Xenopus laevis decr1.L 2,4-dienoyl-CoA reductase [(3E)-enoyl-CoA-producing], mitochondrial

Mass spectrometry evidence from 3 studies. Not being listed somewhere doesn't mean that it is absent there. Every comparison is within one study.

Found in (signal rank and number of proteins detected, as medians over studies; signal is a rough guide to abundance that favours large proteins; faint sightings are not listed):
• animal cap blastomeres | #280 of 740 (1 study)
• oocytes | #1300 of 5100 (1 study)

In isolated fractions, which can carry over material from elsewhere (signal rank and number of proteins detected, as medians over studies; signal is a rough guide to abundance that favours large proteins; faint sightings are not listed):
• D11 blastomere, aspirated subcellular portion | #270 of 1200 (1 study)